## INIP SOSS complex subunit C in Sus scrofa [A0A8D0N1Y1]

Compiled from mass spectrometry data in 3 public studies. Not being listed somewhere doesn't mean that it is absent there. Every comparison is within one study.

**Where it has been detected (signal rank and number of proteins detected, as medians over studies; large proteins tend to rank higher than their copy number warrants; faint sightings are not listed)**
  pancreas | no. 3000 of 6900 (1 study)
  pancreatic ductal organoids | no. 4400 of 8300 (1 study)

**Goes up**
  longissimus dorsi muscle of large-body Lijiang pigs; 6 months vs 0 months old, large-body Lijiang pigs: 1.8-fold (n=3)